## Leucine-rich repeat-containing protein 41 (Lrrc41) in Rattus norvegicus

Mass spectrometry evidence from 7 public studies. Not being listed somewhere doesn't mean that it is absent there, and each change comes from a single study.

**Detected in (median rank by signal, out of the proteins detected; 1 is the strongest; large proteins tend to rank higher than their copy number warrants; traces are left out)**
  liver; #1800 of 3900 (2 studies, 1600 to 2000)
  INS-1 832/13 cells; #1900 of 3200 (1 study)
  INS-1E cells; #3700 of 10000 (1 study)
  primitive heart tube; #3900 of 7100 (1 study)
  bone marrow mesenchymal stromal cells; #4200 of 7300 (1 study)
  heart primordium; #4300 of 7200 (1 study)

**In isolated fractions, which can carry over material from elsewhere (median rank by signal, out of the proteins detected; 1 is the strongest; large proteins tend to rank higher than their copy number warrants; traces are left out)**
  INS-1E cells, membranes; #2700 of 9300 (1 study)

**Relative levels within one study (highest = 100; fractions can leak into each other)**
  fractions of INS-1E cells: membranes 100, cytoplasm 90, whole 72, nucleus 32

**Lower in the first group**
  membrane-enriched fraction of rat L6 myoblast cell line differentiated into myotubes; 3 days of differentiation vs undifferentiated myoblasts: 1.3x (n=3)
  membrane-enriched fraction of rat L6 myoblast cell line differentiated into myotubes; 7-day myotubes vs undifferentiated myoblasts: 1.4x (n=3)

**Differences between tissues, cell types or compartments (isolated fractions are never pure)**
  Rattus norvegicus INS-1E cells; nucleus vs total lysate: 2.4x lower (n=3)